Bacteroides thetaiotaomicron BT_0064 DUF5003 domain-containing protein [Q8ABP6]

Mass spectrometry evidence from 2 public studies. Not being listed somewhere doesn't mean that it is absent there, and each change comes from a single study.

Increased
rokA (glucokinase) deletion vs wild type [whole cells of Bacteroides thetaiotaomicron VPI-5482]: 1.7x (n=5)
rokA deletion in ppGpp0 background vs ppGpp0 alone [whole cells of Bacteroides thetaiotaomicron VPI-5482]: 2.1x (n=6)

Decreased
glucose-6-phosphate dehydrogenase (BT1221) deletion vs wild type [outer membrane vesicles from cultures of Bacteroides thetaiotaomicron VPI-5482]: 1.9x (n=5)
ppGpp0 in rokA deletion vs rokA deletion alone [whole cells of Bacteroides thetaiotaomicron VPI-5482]: 1.8x (n=5)